Title: Major facilitator superfamily domain-containing protein 6 (Mfsd6), Rattus norvegicus [D3ZCJ3]

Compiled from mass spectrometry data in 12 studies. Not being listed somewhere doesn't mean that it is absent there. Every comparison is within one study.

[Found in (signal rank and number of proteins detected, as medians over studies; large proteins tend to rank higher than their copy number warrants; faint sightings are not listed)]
- cultured neuronal cells	#2100 of 6300 (1 study)
- hippocampus	#3200 of 8000 (3 studies, 2900 to 4500)
- brain	#3600 of 6100 (2 studies, 2400 to 4700)
- submandibular gland	#3200 of 4700 (1 study)
- neurointermediate lobe of pituitary	#4000 of 7400 (2 studies, 3300 to 4600)
- INS-1E cells	#5400 of 10000 (1 study)

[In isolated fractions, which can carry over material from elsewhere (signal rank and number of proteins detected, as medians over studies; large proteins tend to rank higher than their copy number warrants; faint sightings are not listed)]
- brain, synaptic vesicles	#180 of 2300 (2 studies, 160 to 210)

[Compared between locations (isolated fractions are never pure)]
- Rattus norvegicus brain; synaptic vesicle fraction vs synaptosome fraction: quantified only in Synaptic vesicles (n=3)
- Rattus norvegicus INS-1E cells; cytoplasm vs total lysate: 7.3× lower (n=3)
- Rattus norvegicus INS-1E cells; membrane fraction vs total lysate: 1.5× higher (n=3)
- Rattus norvegicus INS-1E cells; nucleus vs total lysate: 1.7× higher (n=3)